**Bacteroides thetaiotaomicron Cell division protein FtsA (ftsA)**

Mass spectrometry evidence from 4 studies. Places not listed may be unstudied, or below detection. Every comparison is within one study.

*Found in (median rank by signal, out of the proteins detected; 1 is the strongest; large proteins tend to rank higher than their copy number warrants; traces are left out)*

- cultured cells (Bacteroides thetaiotaomicron with Agathobacter rectalis) | #310 of 2000 (1 study)
- cultured cells | #360 of 2000 (3 studies, 290 to 460)

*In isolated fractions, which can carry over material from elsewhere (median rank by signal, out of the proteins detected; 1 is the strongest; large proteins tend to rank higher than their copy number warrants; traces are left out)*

- cultured cells, membranes | #810 of 3200 (1 study)